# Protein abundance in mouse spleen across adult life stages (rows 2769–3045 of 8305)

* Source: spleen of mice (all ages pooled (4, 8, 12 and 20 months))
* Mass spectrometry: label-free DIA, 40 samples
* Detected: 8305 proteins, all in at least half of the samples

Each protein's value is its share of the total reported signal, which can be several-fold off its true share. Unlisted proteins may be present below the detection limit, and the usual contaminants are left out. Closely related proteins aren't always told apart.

gene,description,abundance (ppm),detected in
Tapbpl,Tapasin-related protein,30,40/40
Tst,Thiosulfate sulfurtransferase,30,40/40
Renbp,N-acylglucosamine 2-epimerase,30,40/40
Pnn,Pinin,30,40/40
Gga1,ADP-ribosylation factor-binding protein GGA1,30,40/40
Clasp1,CLIP-associating protein 1,30,40/40
Arpc1a,Actin-related protein 2/3 complex subunit 1A,30,40/40
Fadd,FAS-associated death domain protein,30,40/40
Ccdc47,PAT complex subunit CCDC47,30,40/40
Ykt6,Synaptobrevin homolog YKT6,30,40/40
Polr2g,DNA-directed RNA polymerase II subunit RPB7,30,40/40
Bud31,Protein BUD31 homolog,30,40/40
Dlg1,Disks large homolog 1,30,40/40
Ythdf3,YTH domain-containing family protein 3,29,40/40
Strbp,Spermatid perinuclear RNA-binding protein,29,40/40
Ubash3b,Ubiquitin-associated and SH3 domain-containing protein B,29,40/40
Snapin,SNARE-associated protein Snapin,29,40/40
Ubr4,E3 ubiquitin-protein ligase UBR4,29,40/40
Alox15,Polyunsaturated fatty acid lipoxygenase ALOX15,29,40/40
Wnk1,Serine/threonine-protein kinase WNK1,29,40/40
Pithd1,PITH domain-containing protein 1,29,40/40
Thumpd3,tRNA (guanine(6)-N(2))-methyltransferase THUMP3,29,40/40
Utrn,Utrophin,29,40/40
Hexim1,Protein HEXIM1,29,40/40
Baz2a,Bromodomain adjacent to zinc finger domain protein 2A,29,40/40
F2,Prothrombin,29,40/40
Mccc2,"Methylcrotonoyl-CoA carboxylase beta chain, mitochondrial",29,40/40
Nif3l1,NIF3-like protein 1,29,40/40
Ube2c,Ubiquitin-conjugating enzyme E2 C,29,40/40
Dynlt1,Dynein light chain Tctex-type 1,29,40/40
Il4i1,L-amino-acid oxidase,29,40/40
Hsdl1,Inactive hydroxysteroid dehydrogenase-like protein 1,29,40/40
Igkv6-32,Immunoglobulin kappa variable 6-32,29,40/40
Trrap,Transformation/transcription domain-associated protein,29,40/40
Lrpap1,Alpha-2-macroglobulin receptor-associated protein,29,40/40
Mpi,Mannose-6-phosphate isomerase,29,40/40
Pold1,DNA polymerase delta catalytic subunit,29,40/40
Macrod1,ADP-ribose glycohydrolase MACROD1,29,40/40
Gfm1,"Elongation factor G, mitochondrial",29,40/40
Cbr4,3-oxoacyl-[acyl-carrier-protein] reductase,29,40/40
Ptpra,Receptor-type tyrosine-protein phosphatase alpha,29,40/40
Nop16,Nucleolar protein 16,29,40/40
Pak1ip1,p21-activated protein kinase-interacting protein 1,29,40/40
Tprkb,EKC/KEOPS complex subunit Tprkb,29,40/40
F11r,Junctional adhesion molecule A,29,40/40
Inpp1,Inositol polyphosphate 1-phosphatase,29,40/40
Elp3,Elongator complex protein 3,29,40/40
Syne1,Nesprin-1,29,40/40
Coasy,Bifunctional coenzyme A synthase,29,40/40
Myef2,Myelin expression factor 2,29,40/40
Uba5,Ubiquitin-like modifier-activating enzyme 5,29,40/40
Zranb2,Zinc finger Ran-binding domain-containing protein 2,29,40/40
Nptn,Neuroplastin,29,40/40
Ociad1,OCIA domain-containing protein 1,29,40/40
Lipe,Hormone-sensitive lipase,29,40/40
Bri3bp,BRI3-binding protein,29,40/40
Klc1,Kinesin light chain 1,29,40/40
Rap2c,Ras-related protein Rap-2c,29,40/40
Pnliprp1,Inactive pancreatic lipase-related protein 1,29,35/40
Epn1,Epsin-1,29,40/40
Eps8,Epidermal growth factor receptor kinase substrate 8,29,40/40
Gatad2a,Transcriptional repressor p66 alpha,29,40/40
Rbm42,RNA-binding protein 42,29,40/40
Qrich1,Transcriptional regulator QRICH1,29,40/40
Vwa8,von Willebrand factor A domain-containing protein 8,29,40/40
Ap3m1,AP-3 complex subunit mu-1,29,40/40
Cav2,Caveolin-2,29,40/40
Add2,Beta-adducin,29,40/40
Arhgef7,Rho guanine nucleotide exchange factor 7,29,40/40
Znf512,Zinc finger protein 512,29,40/40
Galm,Galactose mutarotase,29,40/40
Agpat1,1-acyl-sn-glycerol-3-phosphate acyltransferase alpha,29,40/40
Myom1,Myomesin-1,29,37/40
Haao,"3-hydroxyanthranilate 3,4-dioxygenase",29,40/40
Dag1,Dystroglycan 1,29,40/40
Praf2,PRA1 family protein 2,29,40/40
Mup18/Mup6/Mup11,Major urinary protein 18,28,40/40
Emc2,ER membrane protein complex subunit 2,28,40/40
Paxbp1,PAX3- and PAX7-binding protein 1,28,40/40
Exoc8,Exocyst complex component 8,28,40/40
Gimap5,GTPase IMAP family member 5,28,40/40
Irf2bpl,Probable E3 ubiquitin-protein ligase IRF2BPL,28,40/40
Guk1,Guanylate kinase,28,40/40
Ptrh2,"Peptidyl-tRNA hydrolase 2, mitochondrial",28,40/40
Unc119b,Protein unc-119 homolog B,28,40/40
Malt1,Mucosa-associated lymphoid tissue lymphoma translocation protein 1 homolog,28,40/40
Cfhr4,Complement factor H-related 4,28,40/40
Sltm,SAFB-like transcription modulator,28,40/40
Sqstm1,Sequestosome-1,28,40/40
Tacc1,Transforming acidic coiled-coil-containing protein 1,28,40/40
Ube2j1,Ubiquitin-conjugating enzyme E2 J1,28,40/40
Pigk,GPI-anchor transamidase,28,40/40
Tmem30a,Cell cycle control protein 50A,28,40/40
Ap1s1,AP-1 complex subunit sigma-1A,28,40/40
Lims2,LIM and senescent cell antigen-like-containing domain protein 2,28,40/40
Ccdc9,Coiled-coil domain-containing protein 9,28,40/40
Atp2b4,Plasma membrane calcium-transporting ATPase 4,28,40/40
Eci2,Enoyl-CoA delta isomerase 2,28,40/40
Nat2,Arylamine N-acetyltransferase 2,28,40/40
Ptp4a1,Protein tyrosine phosphatase type IVA 1,28,40/40
Ap3s1,AP-3 complex subunit sigma-1,28,40/40
Ccs,Copper chaperone for superoxide dismutase,28,40/40
Cd2bp2,CD2 antigen cytoplasmic tail-binding protein 2,28,40/40
Nubp1,Cytosolic Fe-S cluster assembly factor NUBP1,28,40/40
Bcam,Basal cell adhesion molecule,28,40/40
Gaa,Lysosomal alpha-glucosidase,28,40/40
Actr10,Actin-related protein 10,28,40/40
Poglut2,Protein O-glucosyltransferase 2,28,40/40
Tmx2,Thioredoxin-related transmembrane protein 2,28,40/40
Pls3,Plastin-3,28,40/40
Wdr43,WD repeat-containing protein 43,28,40/40
Uck1,Uridine-cytidine kinase 1,28,40/40
Chp1,Calcineurin B homologous protein 1,28,40/40
Antxr1,Anthrax toxin receptor 1,28,40/40
Nup50,Nuclear pore complex protein Nup50,28,40/40
Armc6,Armadillo repeat-containing protein 6,28,40/40
Tsc22d4,TSC22 domain family protein 4,28,40/40
Cd8b,T-cell surface glycoprotein CD8 beta chain,28,40/40
Zc3hc1,Zinc finger C3HC-type protein 1,28,40/40
Ppt2,Lysosomal thioesterase PPT2,28,40/40
Igkv8-24,Immunoglobulin kappa chain variable 8-24,28,40/40
Kynu,Kynureninase,28,40/40
Tbcel,Tubulin-specific chaperone cofactor E-like protein,28,40/40
Exosc5,Exosome complex component RRP46,28,40/40
Commd8,COMM domain-containing protein 8,28,40/40
Synpo2,Synaptopodin-2,28,40/40
Nfu1,"NFU1 iron-sulfur cluster scaffold homolog, mitochondrial",27,40/40
Naglu,Alpha-N-acetylglucosaminidase,27,40/40
Supt6h,Transcription elongation factor SPT6,27,40/40
Ube2q1,Ubiquitin-conjugating enzyme E2 Q1,27,40/40
Ly6a,Lymphocyte antigen 6A-2/6E-1,27,40/40
Rnaseh2c,Ribonuclease H2 subunit C,27,40/40
Drg2,Developmentally-regulated GTP-binding protein 2,27,40/40
Smpd4,Sphingomyelin phosphodiesterase 4,27,40/40
Q9D937,Uncharacterized protein C11orf98 homolog,27,40/40
Armc10,Armadillo repeat-containing protein 10,27,40/40
Efemp1,EGF-containing fibulin-like extracellular matrix protein 1,27,40/40
Ecm1,Extracellular matrix protein 1,27,40/40
Eed,Polycomb protein EED,27,40/40
Tmem65,Transmembrane protein 65,27,40/40
Hypk,Huntingtin-interacting protein K,27,40/40
Fnta,Protein farnesyltransferase/geranylgeranyltransferase type-1 subunit alpha,27,40/40
Retreg3,Reticulophagy regulator 3,27,40/40
Snx17,Sorting nexin-17,27,40/40
Pdk3,"[Pyruvate dehydrogenase (acetyl-transferring)] kinase isozyme 3, mitochondrial",27,40/40
Clptm1,Putative lipid scramblase CLPTM1,27,40/40
Snap29,Synaptosomal-associated protein 29,27,40/40
Cops7a,COP9 signalosome complex subunit 7a,27,40/40
Fxn,"Frataxin, mitochondrial",27,40/40
Tgfb1,Transforming growth factor beta-1 proprotein,27,40/40
Smg9,Nonsense-mediated mRNA decay factor SMG9,27,40/40
Col4a3,Collagen alpha-3(IV) chain,27,36/40
Zpr1,Zinc finger protein ZPR1,27,40/40
Ripor2,Rho family-interacting cell polarization regulator 2,27,40/40
Atp8a1,Phospholipid-transporting ATPase IA,27,40/40
Axl,Tyrosine-protein kinase receptor UFO,27,40/40
Shmt1,"Serine hydroxymethyltransferase, cytosolic",27,40/40
Cwf19l1,CWF19-like protein 1,27,40/40
Cd19,B-lymphocyte antigen CD19,27,40/40
Prpf38a,Pre-mRNA-splicing factor 38A,27,40/40
Ets1,Protein C-ets-1,27,40/40
Iscu,Iron-sulfur cluster assembly enzyme ISCU,27,40/40
1600014C10Rik,RIKEN cDNA 1600014C10 gene,27,40/40
Rnf7,RING-box protein 2,27,40/40
Steap3,Metalloreductase STEAP3,27,40/40
Hint2,Adenosine 5'-monophosphoramidase HINT2,27,40/40
Ipo9,Importin-9,27,40/40
Pold2,DNA polymerase delta subunit 2,27,40/40
Commd6,COMM domain-containing protein 6,27,40/40
Emc1,ER membrane protein complex subunit 1,27,40/40
Polr2i,DNA-directed RNA polymerase II subunit RPB9,27,40/40
Fcn1,Ficolin-1,27,40/40
Xrcc6,X-ray repair cross-complementing protein 6,27,40/40
Iws1,Protein IWS1 homolog,27,40/40
Ephx2,Bifunctional epoxide hydrolase 2,27,40/40
Arfgap2,ADP-ribosylation factor GTPase-activating protein 2,27,40/40
Anapc2,Anaphase-promoting complex subunit 2,27,40/40
Arfip1,Arfaptin-1,27,40/40
Kif13b,Kinesin family member 13B,27,40/40
Igkv19-93,Immunoglobulin kappa chain variable 19-93,27,40/40
Acox3,Peroxisomal acyl-coenzyme A oxidase 3,27,40/40
Nop2,28S rRNA (cytosine-C(5))-methyltransferase,27,40/40
Acsl6,Long-chain-fatty-acid--CoA ligase 6,27,40/40
Psmd10,26S proteasome non-ATPase regulatory subunit 10,27,40/40
Mapk9,Mitogen-activated protein kinase 9,27,40/40
Sdcbp,Syntenin-1,27,40/40
Grwd1,Glutamate-rich WD repeat-containing protein 1,27,40/40
Stk38,Serine/threonine-protein kinase 38,27,40/40
Zfr,Zinc finger RNA-binding protein,27,40/40
Edc4,Enhancer of mRNA-decapping protein 4,27,40/40
Ighv6-6,Immunoglobulin heavy variable 6-6,26,40/40
Ap3d1,AP-3 complex subunit delta-1,26,40/40
Pctp,Phosphatidylcholine transfer protein,26,40/40
Uros,Uroporphyrinogen-III synthase,26,40/40
Ppcs,Phosphopantothenate--cysteine ligase,26,40/40
Ppp1r9b,Neurabin-2,26,40/40
Nck2,Cytoplasmic protein NCK2,26,40/40
Washc1,WASH complex subunit 1,26,40/40
Mettl26,Methyltransferase-like 26,26,40/40
Cygb,Cytoglobin,26,40/40
Hs1bp3,HCLS1-binding protein 3,26,40/40
Dnajc2,DnaJ homolog subfamily C member 2,26,40/40
Smarce1,SWI/SNF-related matrix-associated actin-dependent regulator of chromatin subfamily E member 1,26,40/40
Man2c1,Alpha-mannosidase 2C1,26,40/40
Slco2b1,Solute carrier organic anion transporter family member 2B1,26,40/40
Itga4,Integrin alpha-4,26,40/40
Wdr82,WD repeat-containing protein 82,26,40/40
Gsk3a,Glycogen synthase kinase-3 alpha,26,40/40
Nxt1,NTF2-related export protein 1,26,40/40
Nup160,Nuclear pore complex protein Nup160,26,40/40
Gtf2b,Transcription initiation factor IIB,26,40/40
Mcrip1,Mapk-regulated corepressor-interacting protein 1,26,40/40
Dis3,Exosome complex exonuclease RRP44,26,40/40
Plrg1,Pleiotropic regulator 1,26,40/40
Hnrnph3,Heterogeneous nuclear ribonucleoprotein H3,26,40/40
Pmfbp1,Polyamine-modulated factor 1-binding protein 1,26,39/40
Zap70,Tyrosine-protein kinase ZAP-70,26,40/40
Trim25,E3 ubiquitin/ISG15 ligase TRIM25,26,40/40
Rbpms,RNA-binding protein with multiple splicing,26,40/40
Sec14l2,SEC14-like protein 2,26,40/40
Ppp1r21,Protein phosphatase 1 regulatory subunit 21,26,40/40
D8Ertd738e,Leydig cell tumor 10 kDa protein homolog,26,40/40
Pi4ka,Phosphatidylinositol 4-kinase alpha,26,40/40
Asf1a,Histone chaperone ASF1A,26,40/40
Isg20,Interferon-stimulated gene 20 kDa protein,26,40/40
Sec24d,"Sec24-related gene family, member D (S. cerevisiae)",26,40/40
Rapgef6,Rap guanine nucleotide exchange factor (GEF) 6,26,40/40
Bcas2,Pre-mRNA-splicing factor SPF27,26,40/40
Oas1a,2'-5'-oligoadenylate synthase 1A,26,40/40
Ighv4-1,Immunoglobulin heavy variable 4-1,26,40/40
Rrs1,Ribosome biogenesis regulatory protein homolog,26,40/40
Sos1,Son of sevenless homolog 1,26,40/40
Ptgis,Prostacyclin synthase,26,40/40
Cyb5r1,NADH-cytochrome b5 reductase 1,26,40/40
Tbcd,Tubulin-specific chaperone D,26,40/40
Nudt14,Uridine diphosphate glucose pyrophosphatase NUDT14,26,40/40
Cmah,Cytidine monophosphate-N-acetylneuraminic acid hydroxylase,26,40/40
Pes1,Pescadillo homolog,26,40/40
Ppwd1,Peptidylprolyl isomerase domain and WD repeat-containing protein 1,26,40/40
Shq1,Protein SHQ1 homolog,26,40/40
Mcmbp,Mini-chromosome maintenance complex-binding protein,26,40/40
Vps26c,Vacuolar protein sorting-associated protein 26C,26,40/40
Tsr1,Pre-rRNA-processing protein TSR1 homolog,26,40/40
Parp9,Protein mono-ADP-ribosyltransferase PARP9,26,40/40
Rbm10,RNA-binding protein 10,26,40/40
Opa3,Optic atrophy 3 protein homolog,26,40/40
Yipf4,Protein YIPF4,26,40/40
Psmg4,Proteasome assembly chaperone 4,26,40/40
Pip4p1,"Type 1 phosphatidylinositol 4,5-bisphosphate 4-phosphatase",26,40/40
Clec2d,C-type lectin domain family 2 member D,26,40/40
Kdm3b,Lysine-specific demethylase 3B,26,40/40
Atxn10,Ataxin-10,26,40/40
Kpna3,Importin subunit alpha-4,26,40/40
Gcdh,"Glutaryl-CoA dehydrogenase, mitochondrial",26,40/40
Lpcat1,Lysophosphatidylcholine acyltransferase 1,26,40/40
Commd2,COMM domain-containing protein 2,26,40/40
Trim21,E3 ubiquitin-protein ligase TRIM21,26,40/40
Rhd,Blood group Rh(D) polypeptide,25,40/40
Stx8,Syntaxin-8,25,40/40
Rcn1,Reticulocalbin-1,25,40/40
Sms,Spermine synthase,25,40/40
Tomm6,Mitochondrial import receptor subunit TOM6 homolog,25,38/40
Skic2,Superkiller complex protein 2,25,40/40
Gid8,Glucose-induced degradation protein 8 homolog,25,40/40
Idi1,Isopentenyl-diphosphate Delta-isomerase 1,25,40/40
Dctn4,Dynactin subunit 4,25,40/40
Abhd16a,Phosphatidylserine lipase ABHD16A,25,40/40
Rab9a,Ras-related protein Rab-9A,25,40/40
Lemd2,LEM domain-containing protein 2,25,40/40
Gnpnat1,Glucosamine 6-phosphate N-acetyltransferase,25,40/40
Timd4,T-cell immunoglobulin and mucin domain-containing protein 4,25,40/40
Cwf19l2,CWF19-like protein 2,25,40/40
Pc,"Pyruvate carboxylase, mitochondrial",25,40/40
Osbp,Oxysterol-binding protein 1,25,40/40
Acadsb,"Short/branched chain specific acyl-CoA dehydrogenase, mitochondrial",25,40/40
Ggh,Gamma-glutamyl hydrolase,25,40/40
Ighv5-17,Immunoglobulin heavy variable 5-17,25,40/40